# ralgapb (Ral GTPase activating protein, beta subunit (non-catalytic)), Danio rerio [ENSDARP00000110828]

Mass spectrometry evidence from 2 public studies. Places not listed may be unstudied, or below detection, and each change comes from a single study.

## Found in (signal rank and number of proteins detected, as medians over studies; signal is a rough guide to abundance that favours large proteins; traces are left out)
ventricle [no. 2300 of 5000 (1 study)]
atrium [no. 2900 of 5300 (1 study)]
sperm [no. 2800 of 4700 (1 study)]